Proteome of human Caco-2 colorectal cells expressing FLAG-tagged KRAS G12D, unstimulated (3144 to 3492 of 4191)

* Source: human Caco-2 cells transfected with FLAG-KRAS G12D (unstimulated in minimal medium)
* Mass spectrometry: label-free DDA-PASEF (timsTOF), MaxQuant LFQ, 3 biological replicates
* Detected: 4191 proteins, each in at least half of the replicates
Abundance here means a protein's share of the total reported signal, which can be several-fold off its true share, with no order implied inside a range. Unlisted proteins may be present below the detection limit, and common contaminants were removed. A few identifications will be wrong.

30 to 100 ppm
* AAK1 [Q2M2I8]
* AARS2 [Q5JTZ9]
* ANAPC2 [Q9UJX6]
* AP1G2 [O75843]
* ATP2C1 [P98194]
* BNIP1 [Q12981]
* C2orf49 [Q9BVC5]
* CASTOR2 [A6NHX0]
* CCDC50 [Q8IVM0]
* CD44 [P16070]
* CDKN2AIP [Q9NXV6]
* CHD1L [Q86WJ1]
* CHMP2A [O43633]
* COX5A [P20674]
* CRBN [Q96SW2]
* DIS3L2 [Q8IYB7]
* DNAAF10 [Q96MX6]
* DNAJC21 [Q5F1R6]
* DOHH [Q9BU89]
* DPP7 [Q9UHL4]
* ELMO2 [Q96JJ3]
* ELP2 [Q6IA86]
* ENY2 [Q9NPA8]
* EP300 [Q09472]
* ERCC2 [P18074]
* FTSJ3 [Q8IY81]
* GNL2 [Q13823]
* GOLGA5 [Q8TBA6]
* GPALPP1 [Q8IXQ4]
* GTF2B [Q00403]
* GTF3C2 [Q8WUA4]
* GYS1 [P13807]
* IMPDH1 [P20839]
* ISOC2 [Q96AB3]
* KIF1B [O60333]
* KTI12 [Q96EK9]
* L3HYPDH [Q96EM0]
* LPCAT3 [Q6P1A2]
* LRRC40 [Q9H9A6]
* LRSAM1 [Q6UWE0]
* LSM1 [O15116]
* LYPLAL1 [Q5VWZ2]
* MAB21L4 [Q08AI8]
* MAGED1 [Q9Y5V3]
* MED23 [Q9ULK4]
* MGST3 [O14880]
* MIOS [Q9NXC5]
* MLLT1 [Q03111]
* MORC2 [Q9Y6X9]
* MPRIP [Q6WCQ1]
* MPZL1 [O95297]
* MRPL24 [Q96A35]
* MRPL48 [Q96GC5]
* MRPS16 [Q9Y3D3]
* MRPS18B [Q9Y676]
* MRPS5 [P82675]
* MTG1 [Q9BT17]
* NCDN [Q9UBB6]
* NDUFA8 [P51970]
* NIPBL [Q6KC79]
* NOL11 [Q9H8H0]
* NT5DC3 [Q86UY8]
* NUBPL [Q8TB37]
* OARD1 [Q9Y530]
* OTUD4 [Q01804]
* OVCA2 [Q8WZ82]
* PRMT7 [Q9NVM4]
* RANBP10 [Q6VN20]
* RASSF7 [Q02833]
* RBM27 [Q9P2N5]
* RBM34 [P42696]
* RDH14 [Q9HBH5]
* RRP1 [P56182]
* RRP1B [Q14684]
* SCFD2 [Q8WU76]
* SETD1A [O15047]
* SFSWAP [Q12872]
* SH3BGRL [O75368]
* SLC35B2 [Q8TB61]
* SMG9 [Q9H0W8]
* SNX18 [Q96RF0]
* STARD7 [Q9NQZ5]
* STX18 [Q9P2W9]
* SULT2A1 [Q06520]
* TBC1D22A [Q8WUA7]
* TBC1D23 [Q9NUY8]
* TSPAN13 [O95857]
* TTC4 [O95801]
* UAP1L1 [Q3KQV9]
* UBE4B [O95155]
* USP19 [O94966]
* WDR75 [Q8IWA0]
* XPO4 [Q9C0E2]
* ZBED1 [O96006]
* ZC3H4 [Q9UPT8]

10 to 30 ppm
* AATF [Q9NY61]
* ABI2 [Q9NYB9]
* ACADS [P16219]
* ACIN1 [Q9UKV3]
* ACOT8 [O14734]
* ADAM10 [O14672]
* AFF4 [Q9UHB7]
* AGAP3 [Q96P47]
* AKR1C2 [P52895]
* AKT1 [P31749]
* AKT1S1 [Q96B36]
* AKT2 [P31751]
* ALG3 [Q92685]
* ANKRD40 [Q6AI12]
* ANKRD52 [Q8NB46]
* ANKS1A [Q92625]
* ANKZF1 [Q9H8Y5]
* APP [P05067]
* ARAF [P10398]
* ARFRP1 [Q13795]
* ATG7 [O95352]
* BCAP29 [Q9UHQ4]
* BLTP3B [A0JNW5]
* BRAP [Q7Z569]
* BRD9 [Q9H8M2]
* C2orf69 [Q8N8R5]
* CALCOCO2 [Q13137]
* CAP2 [P40123]
* CCNL1 [Q9UK58]
* CCNL2 [Q96S94]
* CDC34 [P49427]
* CDS2 [O95674]
* CDX2/CDX1 [Q99626]
* CEBPZ [Q03701]
* CEP41 [Q9BYV8]
* CETN2 [P41208]
* CFAP298 [P57076]
* CHD8 [Q9HCK8]
* CHMP2B [Q9UQN3]
* CHMP7 [Q8WUX9]
* CHP1 [Q99653]
* COIL [P38432]
* COMMD2 [Q86X83]
* CRTAP [O75718]
* CTSH [P09668]
* D2HGDH [Q8N465]
* DAB2IP [Q5VWQ8]
* DAGLB [Q8NCG7]
* DCAF1 [Q9Y4B6]
* DGLUCY [Q7Z3D6]
* DIAPH2 [O60879]
* DICER1 [Q9UPY3]
* DLG3 [Q92796]
* DLGAP4 [Q9Y2H0]
* DLGAP5 [Q15398]
* DNAJA4 [Q8WW22]
* ELF1 [P32519]
* EPHA2 [P29317]
* EPHB2 [P29323]
* EPS15L1 [Q9UBC2]
* ESRP2 [Q9H6T0]
* ETHE1 [O95571]
* EXOC3 [O60645]
* FARS2 [O95363]
* FBXO7 [Q9Y3I1]
* FCHO2 [Q0JRZ9]
* FILIP1L [Q4L180]
* FOXP4 [Q8IVH2]
* FOXRED2 [Q8IWF2]
* FRG1 [Q14331]
* FUCA1 [P04066]
* GABPA [Q06546]
* GALC [P54803]
* GCAT [O75600]
* GLRX5 [Q86SX6]
* GNB1L [Q9BYB4]
* GOLM1 [Q8NBJ4]
* GPAA1 [O43292]
* GPN2 [Q9H9Y4]
* GSE1 [Q14687]
* HDAC3 [O15379]
* HERC4 [Q5GLZ8]
* HNRNPH2 [P55795]
* HPF1 [Q9NWY4]
* HSD17B2 [P37059]
* ICAM1 [P05362]
* IFRD2 [Q12894]
* INF2 [Q27J81]
* INTS7 [Q9NVH2]
* IREB2 [P48200]
* ITPK1 [Q13572]
* JAGN1 [Q8N5M9]
* KDSR [Q06136]
* KIF20A [O95235]
* KNTC1 [P50748]
* LANCL2 [Q9NS86]
* LGMN [Q99538]
* LIPA [P38571]
* LIPC [P11150]
* LYRM4 [Q9HD34]
* LZTFL1 [Q9NQ48]
* MACC1 [Q6ZN28]
* MACO1 [Q8N5G2]
* MAD1L1 [Q9Y6D9]
* MAPKAPK2 [P49137]
* MAU2 [Q9Y6X3]
* MBNL1 [Q9NR56]
* MCCC1 [Q96RQ3]
* MED22 [Q15528]
* MKLN1 [Q9UL63]
* MRPL12 [P52815]
* MRPL15 [Q9P015]
* MRPL39 [Q9NYK5]
* MRPL43 [Q8N983]
* MRPL55 [Q7Z7F7]
* MRPS10 [P82664]
* MRPS2 [Q9Y399]
* MRPS24 [Q96EL2]
* MRPS6 [P82932]
* MTG2 [Q9H4K7]
* MTMR12 [Q9C0I1]
* MTMR14 [Q8NCE2]
* MTMR2 [Q13614]
* MYCBP [Q99417]
* MYLK [Q15746]
* NAA30 [Q147X3]
* NAB1 [Q13506]
* NCAPH2 [Q6IBW4]
* NDUFA5 [Q16718]
* NECAP1 [Q8NC96]
* NEK7 [Q8TDX7]
* NES [P48681]
* NMRAL1 [Q9HBL8]
* NT5C [Q8TCD5]
* NUB1 [Q9Y5A7]
* NUBP2 [Q9Y5Y2]
* NUDT1 [P36639]
* NUP88 [Q99567]
* OBSCN [Q5VST9]
* OPLAH [O14841]
* OSBPL11 [Q9BXB4]
* OSBPL8 [Q9BZF1]
* OTULIN [Q96BN8]
* PALS2 [Q9NZW5]
* PANK2 [Q9BZ23]
* PARS2 [Q7L3T8]
* PDLIM7 [Q9NR12]
* PDPK1 [O15530]
* PHF5A [Q7RTV0]
* PHKB [Q93100]
* PI4K2A [Q9BTU6]
* PIP4K2B [P78356]
* PLEKHA5 [Q9HAU0]
* PODXL [O00592]
* POLA2 [Q14181]
* POLR3D [P05423]
* PPIE [Q9UNP9]
* PPIG [Q13427]
* PPP4R3B [Q5MIZ7]
* PRIM2 [P49643]
* PRKAB2 [O43741]
* PRKACG [P22612]
* PROM1 [O43490]
* PRPF38B [Q5VTL8]
* PRRC2B [Q5JSZ5]
* PTCD1 [O75127]
* PTDSS1 [P48651]
* PTPN6 [P29350]
* PTS [Q03393]
* PYCR3 [Q53H96]
* QKI [Q96PU8]
* QTRT1 [Q9BXR0]
* RAB11FIP1 [Q6WKZ4]
* RAB22A [Q9UL26]
* RAB3D [O95716]
* RAB9A [P51151]
* RAF1 [P04049]
* RALGPS2 [Q86X27]
* RDH10 [Q8IZV5]
* RDH13 [Q8NBN7]
* REPS1 [Q96D71]
* RHOG [P84095]
* RIOX2 [Q8IUF8]
* RPP40 [O75818]
* RPRD2 [Q5VT52]
* RRAGA/RRAGB [Q7L523]
* SCAMP1 [O15126]
* SCAMP4 [Q969E2]
* SIRT1 [Q96EB6]
* SKP2 [Q13309]
* SLBP [Q14493]
* SLC12A4 [Q9UP95]
* SLC35E1 [Q96K37]
* SLC38A2 [Q96QD8]
* SMYD3 [Q9H7B4]
* SNX30 [Q5VWJ9]
* SOS1 [Q07889]
* SOX9/SOX8 [P48436]
* SPATS2 [Q86XZ4]
* SPC25 [Q9HBM1]
* SRSF10 [O75494]
* SSR1 [P43307]
* STAT5B/STAT5A [P51692]
* STEEP1 [Q9H5V9]
* STRIP1 [Q5VSL9]
* SURF2 [Q15527]
* SYNRG [Q9UMZ2]
* SZRD1 [Q7Z422]
* TAB2 [Q9NYJ8]
* TAF7 [Q15545]
* TARBP2 [Q15633]
* TEX10 [Q9NXF1]
* THAP11 [Q96EK4]
* THOC1 [Q96FV9]
* TJP2 [Q9UDY2]
* TMEM120A [Q9BXJ8]
* TMEM209 [Q96SK2]
* TMEM9 [Q9P0T7]
* TOMM70 [O94826]
* TOR1B [O14657]
* TRA2A [Q13595]
* TRAF2 [Q12933]
* TRIM14 [Q14142]
* TRIP11 [Q15643]
* TRIR [Q9BQ61]
* TSC22D1 [Q15714]
* TTI1 [O43156]
* TTI2 [Q6NXR4]
* TYW1/TYW1B [Q9NV66]
* UBE2A [P49459]
* UBR2 [Q8IWV8]
* UCKL1 [Q9NWZ5]
* UGT2A3 [Q6UWM9]
* UHRF1 [Q96T88]
* UPF3B [Q9BZI7]
* URI1 [O94763]
* USH1C [Q9Y6N9]
* USP28 [Q96RU2]
* UTP15 [Q8TED0]
* UTP25 [Q68CQ4]
* VPS18 [Q9P253]
* VPS45 [Q9NRW7]
* VPS52 [Q8N1B4]
* WASHC5 [Q12768]
* WDR33 [Q9C0J8]
* WDR36 [Q8NI36]
* WDR41 [Q9HAD4]
* WRNIP1 [Q96S55]
* YJU2 [Q9BW85]
* ZC3H11A [O75152]
* ZC3H14 [Q6PJT7]
* ZCCHC8 [Q6NZY4]
* ZFR [Q96KR1]
* ZMAT2 [Q96NC0]